CHLRE_17g734450v5 Uncharacterized protein in Chlamydomonas reinhardtii

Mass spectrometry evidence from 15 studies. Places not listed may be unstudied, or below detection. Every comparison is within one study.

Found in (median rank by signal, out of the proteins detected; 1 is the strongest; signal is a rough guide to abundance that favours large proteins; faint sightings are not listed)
  cultured cells: rank 460 of 2600 (12 studies, middle half 370 to 580)

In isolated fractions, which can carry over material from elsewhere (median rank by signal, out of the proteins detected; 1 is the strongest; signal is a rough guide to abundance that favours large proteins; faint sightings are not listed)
  culture medium: rank 56 of 450 (1 study)
  cultured cells, thylakoids: rank 630 of 2200 (1 study)

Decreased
  very low CO2 (24 h) vs high CO2, in wild type — Chlamydomonas reinhardtii CC-4349 cells grown photoautotrophically — 1.7-fold (n=6)

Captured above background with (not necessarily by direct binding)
  uL5c-HA pull-down vs untagged control, both at 25 °C — anti-HA pull-downs of plastid ribosomes (uL5c-HA) from Chlamydomonas reinhardtii CC-1690 cells vs anti-HA pull-downs from Chlamydomonas reinhardtii CC-1690 cells without HA-tagged protein — 19-fold (n=3)
  uL5c-HA pull-down vs untagged control, both after 15 min at 40 °C — anti-HA pull-downs of plastid ribosomes (uL5c-HA) from Chlamydomonas reinhardtii CC-1690 cells vs anti-HA pull-downs from Chlamydomonas reinhardtii CC-1690 cells without HA-tagged protein — 5.3-fold (n=3)
  uL5c-HA pull-down vs untagged control, both after 180 min at 40 °C — anti-HA pull-downs of plastid ribosomes (uL5c-HA) from Chlamydomonas reinhardtii CC-1690 cells vs anti-HA pull-downs from Chlamydomonas reinhardtii CC-1690 cells without HA-tagged protein — 23-fold (n=3)